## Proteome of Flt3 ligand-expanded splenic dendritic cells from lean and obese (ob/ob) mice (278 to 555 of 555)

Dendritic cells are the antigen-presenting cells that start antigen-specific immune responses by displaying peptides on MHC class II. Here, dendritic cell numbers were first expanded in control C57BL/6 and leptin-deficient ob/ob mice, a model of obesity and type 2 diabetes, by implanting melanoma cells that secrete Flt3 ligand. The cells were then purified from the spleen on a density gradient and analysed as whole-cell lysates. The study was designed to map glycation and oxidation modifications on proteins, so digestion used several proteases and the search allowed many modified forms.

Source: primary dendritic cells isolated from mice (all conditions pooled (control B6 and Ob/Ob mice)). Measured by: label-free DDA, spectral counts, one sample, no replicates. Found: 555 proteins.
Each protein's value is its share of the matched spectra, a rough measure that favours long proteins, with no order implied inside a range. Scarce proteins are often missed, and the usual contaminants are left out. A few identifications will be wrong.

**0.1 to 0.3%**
  Ahcy – Adenosylhomocysteinase [P50247]
  Ahnak – AHNAK nucleoprotein [E9Q616]
  Arhgap17 – Rho GTPase-activating protein 17 [Q3UIA2]
  Atp6v1a – V-type proton ATPase catalytic subunit A [P50516]
  Ddx23 – Probable ATP-dependent RNA helicase DDX23 [D3Z0M9]
  Dpp4 – Dipeptidyl peptidase 4 [P28843]
  Gmps – GMP synthase [glutamine-hydrolyzing] [Q3THK7]
  Gpd2 – Glycerol-3-phosphate dehydrogenase, mitochondrial [Q64521]
  Hcls1 – Hematopoietic lineage cell-specific protein [P49710]
  Heatr1 – HEAT repeat-containing protein 1 [G3X9B1]
  Inpp5d – Phosphatidylinositol 3,4,5-trisphosphate 5-phosphatase 1 [Q9ES52]
  Mcm6 – DNA replication licensing factor MCM6 [P97311]
  Mcm7 – DNA replication licensing factor MCM7 [Q61881]
  Mogs – Mannosyl-oligosaccharide glucosidase [Q80UM7]
  Nop2 – 28S rRNA (cytosine-C(5))-methyltransferase [Q922K7]
  Pgd – 6-phosphogluconate dehydrogenase, decarboxylating [Q9DCD0]
  Rbm14 – RNA-binding protein 14 [Q8C2Q3]
  Rigi – Antiviral innate immune response receptor RIG-I [Q6Q899]
  Rpn1 – Dolichyl-diphosphooligosaccharide--protein glycosyltransferase subunit 1 [Q91YQ5]
  Scaf8 – SR-related and CTD-associated factor 8 [Q6DID3]
  Sh3kbp1 – SH3 domain-containing kinase-binding protein 1 [Q8R550]
  Syk – Tyrosine-protein kinase SYK [P48025]
  Sympk – Symplekin [Q80X82]
  Taldo1 – Transaldolase [Q93092]
  Tardbp – TAR DNA-binding protein 43 [Q921F2]
  Trim28 – Transcription intermediary factor 1-beta [Q62318]

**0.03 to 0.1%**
  Abcf1 – ATP-binding cassette sub-family F member 1 [Q6P542]
  Acad9 – Complex I assembly factor ACAD9, mitochondrial [Q8JZN5]
  Acat1 – Acetyl-CoA acetyltransferase, mitochondrial [Q8QZT1]
  Aco1 – Cytoplasmic aconitate hydratase [P28271]
  Acsl5 – Long-chain-fatty-acid--CoA ligase 5 [Q8JZR0]
  Actr1b – Beta-centractin [Q8R5C5]
  Akr1b1 – Aldo-keto reductase family 1 member B1 [P45376]
  Aldh18a1 – Delta-1-pyrroline-5-carboxylate synthase [Q9Z110]
  Aldh4a1 – Delta-1-pyrroline-5-carboxylate dehydrogenase, mitochondrial [Q8CHT0]
  Ank1 – Ankyrin-1 [Q02357]
  Ankrd44 – Serine/threonine-protein phosphatase 6 regulatory ankyrin repeat subunit B [B2RXR6]
  Anxa11 – Annexin A11 [P97384]
  Ap1g1 – AP-1 complex subunit gamma-1 [P22892]
  Ap2a2 – AP-2 complex subunit alpha-2 [P17427]
  Ap2b1 – AP-2 complex subunit beta [Q9DBG3]
  Ap3b1 – AP-3 complex subunit beta-1 [Q9Z1T1]
  Apbb1ip – Amyloid beta A4 precursor protein-binding family B member 1-interacting protein [Q8R5A3]
  Aqr – RNA helicase aquarius [Q8CFQ3]
  Arap1 – Arf-GAP with Rho-GAP domain, ANK repeat and PH domain-containing protein 1 [Q4LDD4]
  Arf1 – ADP-ribosylation factor 1 [P84078]
  Arfgef1 – Brefeldin A-inhibited guanine nucleotide-exchange protein 1 [G3X9K3]
  Arhgap25 – Rho GTPase-activating protein 25 [Q8BYW1]
  Arhgap30 – Rho GTPase-activating protein 30 [Q640N3]
  Arhgdib – Rho GDP-dissociation inhibitor 2 [Q61599]
  Arhgef2 – Rho guanine nucleotide exchange factor 2 [Q60875]
  Arpc1b – Actin-related protein 2/3 complex subunit 1B [Q9WV32]
  Arpc2 – Actin-related protein 2/3 complex subunit 2 [Q9CVB6]
  Atp13a1 – Endoplasmic reticulum transmembrane helix translocase [Q9EPE9]
  C3 – Complement C3 [P01027]
  Capn1 – Calpain-1 catalytic subunit [O35350]
  Capza1 – F-actin-capping protein subunit alpha-1 [P47753]
  Cavin1 – Caveolae-associated protein 1 [O54724]
  Cbl – E3 ubiquitin-protein ligase CBL [P22682]
  Ccar1 – Cell division cycle and apoptosis regulator protein 1 [Q8CH18]
  Ccar2 – Cell cycle and apoptosis regulator protein 2 [Q8VDP4]
  Cd177 – CD177 antigen [Q8R2S8]
  Cd22 – B-cell receptor CD22 [P35329]
  Cdc5l – Cell division cycle 5-like protein [Q6A068]
  Cherp – Calcium homeostasis endoplasmic reticulum protein [Q8CGZ0]
  Cndp2 – Cytosolic non-specific dipeptidase [Q9D1A2]
  Cnp – 2',3'-cyclic-nucleotide 3'-phosphodiesterase [P16330]
  Cotl1 – Coactosin-like protein [Q9CQI6]
  Cpne1 – Copine-1 [Q8C166]
  Cpsf1 – Cleavage and polyadenylation specificity factor subunit 1 [Q9EPU4]
  Cryab – Alpha-crystallin B chain [P23927]
  Cs – Citrate synthase, mitochondrial [Q9CZU6]
  Csk – Tyrosine-protein kinase CSK [P41241]
  Ctps2 – CTP synthase 2 [P70303]
  Ctr9 – RNA polymerase-associated protein CTR9 homolog [Q62018]
  Dcps – m7GpppX diphosphatase [Q9DAR7]
  Ddx17 – Probable ATP-dependent RNA helicase DDX17 [Q501J6]
  Ddx42 – ATP-dependent RNA helicase DDX42 [Q810A7]
  Ddx46 – Probable ATP-dependent RNA helicase DDX46 [Q569Z5]
  Diaph1 – Protein diaphanous homolog 1 [O08808]
  Dld – Dihydrolipoyl dehydrogenase, mitochondrial [O08749]
  Dnajc13 – DnaJ heat shock protein family (Hsp40) member C13 [D4AFX7]
  Dnm1l – Dynamin-1-like protein [Q8K1M6]
  Dock11 – Dedicator of cytokinesis protein 11 [A2AF47]
  Ecpas – Proteasome adapter and scaffold protein ECM29 [Q6PDI5]
  Ehd3 – EH domain-containing protein 3 [Q9QXY6]
  Eif3c – Eukaryotic translation initiation factor 3 subunit C [Q8R1B4]
  Eif3d – Eukaryotic translation initiation factor 3 subunit D [O70194]
  Eif3l – Eukaryotic translation initiation factor 3 subunit L [Q8QZY1]
  Eif4g1 – Eukaryotic translation initiation factor 4 gamma 1 [Q6NZJ6]
  Eif4g2 – Eukaryotic translation initiation factor 4 gamma 2 [Q62448]
  Elmo1 – Engulfment and cell motility protein 1 [Q8BPU7]
  Emc1 – ER membrane protein complex subunit 1 [Q8C7X2]
  Eml2 – Echinoderm microtubule-associated protein-like 2 [Q7TNG5]
  Eml4 – Echinoderm microtubule-associated protein-like 4 [Q3UMY5]
  Eprs1 – Bifunctional glutamate/proline--tRNA ligase [Q8CGC7]
  Etfa – Electron transfer flavoprotein subunit alpha, mitochondrial [Q99LC5]
  Farsb – Phenylalanine--tRNA ligase beta subunit [Q9WUA2]
  Fbl – rRNA 2'-O-methyltransferase fibrillarin [P35550]
  Flii – Protein flightless-1 homolog [Q9JJ28]
  Fnbp1 – Formin-binding protein 1 [Q80TY0]
  Gars1 – Glycine--tRNA ligase [Q9CZD3]
  Gart – Trifunctional purine biosynthetic protein adenosine-3 [Q64737]
  Gcn1 – Stalled ribosome sensor GCN1 [E9PVA8]
  Glb1 – Beta-galactosidase [P23780]
  Gls – Glutaminase kidney isoform, mitochondrial [D3Z7P3]
  Glyr1 – Cytokine-like nuclear factor N-PAC [Q922P9]
  Gnai2 – Guanine nucleotide-binding protein G(i) subunit alpha-2 [P08752]
  Grk2 – Beta-adrenergic receptor kinase 1 [Q99MK8]
  Gstp1 – Glutathione S-transferase P 1 [P19157]
  Gtpbp4 – GTP-binding protein 4 [Q99ME9]
  H2-Q10 – H-2 class I histocompatibility antigen, Q10 alpha chain [P01898]
  Hadhb – Trifunctional enzyme subunit beta, mitochondrial [Q99JY0]
  Hdac1 – Histone deacetylase 1 [O09106]
  Herc4 – Probable E3 ubiquitin-protein ligase HERC4 [Q6PAV2]
  Hnrnph1 – Heterogeneous nuclear ribonucleoprotein H [O35737]
  Hsd17b10 – 3-hydroxyacyl-CoA dehydrogenase type-2 [O08756]
  Huwe1 – E3 ubiquitin-protein ligase HUWE1 [Q7TMY8]
  Ide – Insulin-degrading enzyme [Q9JHR7]
  Idh2 – Isocitrate dehydrogenase [NADP], mitochondrial [P54071]
  Ighd – Immunoglobulin heavy constant delta [A0A0A6YW14]
  Ipo4 – Importin-4 [Q8VI75]
  Ipo7 – Importin-7 [Q9EPL8]
  Isyna1 – Inositol-3-phosphate synthase 1 [Q9JHU9]
  Itpr3 – Inositol 1,4,5-trisphosphate-gated calcium channel ITPR3 [P70227]
  Itsn2 – Intersectin-2 [Q9Z0R6]
  Jup – Junction plakoglobin [Q02257]
  Kars1 – Lysine--tRNA ligase [Q99MN1]
  Kdm3b – Lysine-specific demethylase 3B [Q6ZPY7]
  Khdrbs1 – KH domain-containing, RNA-binding, signal transduction-associated protein 1 [Q60749]
  Lck – Proto-oncogene tyrosine-protein kinase LCK [P06240]
  Ldhb – L-lactate dehydrogenase B chain [P16125]
  Lmnb2 – Lamin-B2 [P21619]
  Lyz2 – Lysozyme C-2 [P08905]
  Man2a1 – Alpha-mannosidase 2 [P27046]
  Map4 – Microtubule-associated protein 4 [P27546]
  Map4k1 – Mitogen-activated protein kinase kinase kinase kinase 1 [P70218]
  Mcm2 – DNA replication licensing factor MCM2 [P97310]
  Mcm4 – DNA replication licensing factor MCM4 [P49717]
  Mcm5 – DNA replication licensing factor MCM5 [P49718]
  Mdh1 – Malate dehydrogenase, cytoplasmic [P14152]
  Me2 – NAD-dependent malic enzyme, mitochondrial [Q99KE1]
  Mical1 – [F-actin]-monooxygenase MICAL1 [Q8VDP3]
  Mrc1 – Macrophage mannose receptor 1 [Q61830]
  Msh2 – DNA mismatch repair protein Msh2 [P43247]
  Msn – Moesin [P26041]
  Mtch2 – Mitochondrial carrier homolog 2 [Q791V5]
  Myo1e – Unconventional myosin-Ie [E9Q634]
  Nars1 – Asparagine--tRNA ligase, cytoplasmic [Q8BP47]
  Nat10 – RNA cytidine acetyltransferase [Q8K224]
  Ncbp1 – Nuclear cap-binding protein subunit 1 [Q3UYV9]
  Ncf2 – Neutrophil cytosol factor 2 [O70145]
  Nme2 – Nucleoside diphosphate kinase B [Q01768]
  Nono – Non-POU domain-containing octamer-binding protein [Q99K48]
  Npc1 – NPC intracellular cholesterol transporter 1 [O35604]
  Npepps – Puromycin-sensitive aminopeptidase [Q11011]
  Nsun2 – RNA cytosine C(5)-methyltransferase NSUN2 [Q1HFZ0]
  Nup153 – Nuclear pore complex protein Nup153 [E9Q3G8]
  Nup160 – Nuclear pore complex protein Nup160 [Q9Z0W3]
  Nup188 – Nucleoporin NUP188 [Q6ZQH8]
  Ogt – UDP-N-acetylglucosamine--peptide N-acetylglucosaminyltransferase 110 kDa subunit [Q8CGY8]
  Osbp – Oxysterol-binding protein 1 [Q3B7Z2]
  Oxsr1 – Serine/threonine-protein kinase OSR1 [Q6P9R2]
  Pcca – Propionyl-CoA carboxylase alpha chain, mitochondrial [Q91ZA3]
  Pdcd4 – Programmed cell death protein 4 [Q61823]
  Pdia6 – Protein disulfide-isomerase A6 [Q922R8]
  Pds5b – Sister chromatid cohesion protein PDS5 homolog B [Q4VA53]
  Pfkp – ATP-dependent 6-phosphofructokinase, platelet type [Q9WUA3]
  Pgap1 – GPI inositol-deacylase [Q3UUQ7]
  Pgk1 – Phosphoglycerate kinase 1 [P09411]
  Pgm1 – Phosphoglucomutase-1 [Q9D0F9]
  Phb1 – Prohibitin 1 [P67778]
  Phb2 – Prohibitin-2 [O35129]
  Picalm – Phosphatidylinositol-binding clathrin assembly protein [Q7M6Y3]
  Pitrm1 – Presequence protease, mitochondrial [Q8K411]
  Plaa – Phospholipase A-2-activating protein [P27612]
  Pnn – Pinin [O35691]
  Ppib – Peptidyl-prolyl cis-trans isomerase B [P24369]
  Ppm1g – Protein phosphatase 1G [Q61074]
  Ppp1ca – Serine/threonine-protein phosphatase PP1-alpha catalytic subunit [P62137]
  Prdx1 – Peroxiredoxin-1 [P35700]
  Prdx2 – Peroxiredoxin-2 [Q61171]
  Prg2 – Bone marrow proteoglycan [Q61878]
  Prkcb – Protein kinase C beta type [P68404]
  Prpf4 – U4/U6 small nuclear ribonucleoprotein Prp4 [Q9DAW6]
  Prpf40a – Pre-mRNA-processing factor 40 homolog A [Q9R1C7]
  Psmb2 – Proteasome subunit beta type-2 [Q9R1P3]
  Psmd3 – 26S proteasome non-ATPase regulatory subunit 3 [P14685]
  Ptbp3 – Polypyrimidine tract-binding protein 3 [Q8BHD7]
  Pygb – Glycogen phosphorylase, brain form [Q8CI94]
  Pyhin1 – Pyrin and HIN domain-containing protein 1 [Q8BV49]
  Rab8a – Ras-related protein Rab-8A [P55258]
  Rad21 – Double-strand-break repair protein rad21 homolog [Q61550]
  Ranbp2 – E3 SUMO-protein ligase RanBP2 [Q9ERU9]
  Ranbp3 – Ran-binding protein 3 [Q9CT10]
  Rasa3 – Ras GTPase-activating protein 3 [Q60790]
  Rasal3 – RAS protein activator like-3 [Q8C2K5]
  Rhoa – Transforming protein RhoA [Q9QUI0]
  Rnpep – Aminopeptidase B [Q8VCT3]
  Rock1 – Rho-associated protein kinase 1 [P70335]
  Rpa1 – Replication protein A 70 kDa DNA-binding subunit [Q8VEE4]
  Rpl14 – Large ribosomal subunit protein eL14 [Q9CR57]
  Rpl23a – Large ribosomal subunit protein uL23 [P62751]
  Rpl24 – Large ribosomal subunit protein eL24 [Q8BP67]
  Rpl5 – Large ribosomal subunit protein uL18 [P47962]
  Rpl7 – Large ribosomal subunit protein uL30 [P14148]
  Rpl7a – Large ribosomal subunit protein eL8 [P12970]
  Rplp0 – Large ribosomal subunit protein uL10 [P14869]
  Rpn2 – Dolichyl-diphosphooligosaccharide--protein glycosyltransferase subunit 2 [Q9DBG6]
  Rps18 – Small ribosomal subunit protein uS13 [P62270]
  Rps2 – Small ribosomal subunit protein uS5 [P25444]
  Rps4x – Small ribosomal subunit protein eS4 [P62702]
  Rps6ka5 – Ribosomal protein S6 kinase alpha-5 [Q8C050]
  Rps8 – Small ribosomal subunit protein eS8 [P62242]
  Rps9 – Small ribosomal subunit protein uS4 [Q6ZWN5]
  Rpsa – Small ribosomal subunit protein uS2 [P14206]
  Rsl1d1 – Ribosomal L1 domain-containing protein 1 [Q8BVY0]
  Ruvbl1 – RuvB-like 1 [P60122]
  Ruvbl2 – RuvB-like 2 [Q9WTM5]
  Sacm1l – Phosphatidylinositol-3-phosphatase SAC1 [Q9EP69]
  Safb – Scaffold attachment factor B1 [D3YXK2]
  Sars1 – Serine--tRNA ligase, cytoplasmic [P26638]
  Sart1 – U4/U6.U5 tri-snRNP-associated protein 1 [Q9Z315]
  Sart3 – Spliceosome associated factor 3, U4/U6 recycling protein [Q9JLI8]
  Scd2 – Stearoyl-CoA desaturase 2 [P13011]
  Sdha – Succinate dehydrogenase [ubiquinone] flavoprotein subunit, mitochondrial [Q8K2B3]
  Sec24b – SEC24 homolog B, COPII coat complex component [Q80ZX0]
  Sf3b4 – Splicing factor 3B subunit 4 [Q8QZY9]
  Shmt2 – Serine hydroxymethyltransferase, mitochondrial [Q9CZN7]
  Slc25a3 – Solute carrier family 25 member 3 [Q8VEM8]
  Slc25a4 – ADP/ATP translocase 1 [P48962]
  Slc3a2 – Amino acid transporter heavy chain SLC3A2 [P10852]
  Slc4a1 – Band 3 anion transport protein [P04919]
  Sltm – SAFB-like transcription modulator [Q8CH25]
  Snrnp70 – U1 small nuclear ribonucleoprotein 70 kDa [Q62376]
  Sp100 – Nuclear autoantigen Sp-100 [O35892]
  Sp110 – Sp110 nuclear body protein [Q8BVK9]
  Spag9 – C-Jun-amino-terminal kinase-interacting protein 4 [Q58A65]
  Sptb – Spectrin beta chain, erythrocytic [P15508]
  Srd5a3 – Polyprenal reductase [Q9WUP4]
  Srrt – Serrate RNA effector molecule homolog [Q99MR6]
  Ssb – Lupus La protein homolog [P32067]
  Stag2 – Cohesin subunit SA-2 [O35638]
  Stat3 – Signal transducer and activator of transcription 3 [P42227]
  Stat5a – Signal transducer and activator of transcription 5A [P42230]
  Stk10 – Serine/threonine-protein kinase 10 [O55098]
  Strn – Striatin [O55106]
  Supt16h – FACT complex subunit SPT16 [Q920B9]
  Supt5h – Transcription elongation factor SPT5 [O55201]
  Supt6h – Transcription elongation factor SPT6 [Q62383]
  Tapbp – Tapasin [Q9R233]
  Tars1 – Threonine--tRNA ligase 1, cytoplasmic [Q9D0R2]
  Tbc1d15 – TBC1 domain family member 15 [Q9CXF4]
  Tgm2 – Protein-glutamine gamma-glutamyltransferase 2 [P21981]
  Thbs1 – Thrombospondin-1 [P35441]
  Thoc2 – THO complex subunit 2 [B1AZI6]
  Tmpo – Lamina-associated polypeptide 2, isoforms beta/delta/epsilon/gamma [Q61029]
  Tnpo1 – Transportin-1 [Q8BFY9]
  Tpi1 – Triosephosphate isomerase [P17751]
  Tpp2 – Tripeptidyl-peptidase 2 [Q64514]
  Trap1 – Heat shock protein 75 kDa, mitochondrial [Q9CQN1]
  Tufm – Elongation factor Tu, mitochondrial [Q8BFR5]
  Txndc5 – Thioredoxin domain-containing protein 5 [Q91W90]
  U2surp – U2 snRNP-associated SURP motif-containing protein [Q6NV83]
  Uba6 – Ubiquitin-like modifier-activating enzyme 6 [Q8C7R4]
  Uba7 – Ubiquitin-like modifier-activating enzyme 7 [Q9DBK7]
  Ubap2l – Ubiquitin-associated protein 2-like [Q80X50]
  Upf1 – Regulator of nonsense transcripts 1 [Q9EPU0]
  Uqcrc1 – Cytochrome b-c1 complex subunit 1, mitochondrial [Q9CZ13]
  Uqcrc2 – Cytochrome b-c1 complex subunit 2, mitochondrial [Q9DB77]
  Usp14 – Ubiquitin carboxyl-terminal hydrolase 14 [Q9JMA1]
  Usp39 – Ubiquitin carboxyl-terminal hydrolase 39 [Q3TIX9]
  Vav1 – Proto-oncogene vav [P27870]
  Vdac2 – Non-selective voltage-gated ion channel VDAC2 [Q60930]
  Vwa5a – von Willebrand factor A domain-containing protein 5A [Q99KC8]
  Xpnpep1 – Xaa-Pro aminopeptidase 1 [Q6P1B1]
  Xpo7 – Exportin-7 [Q9EPK7]
  Znf207 – BUB3-interacting and GLEBS motif-containing protein ZNF207 [Q9JMD0]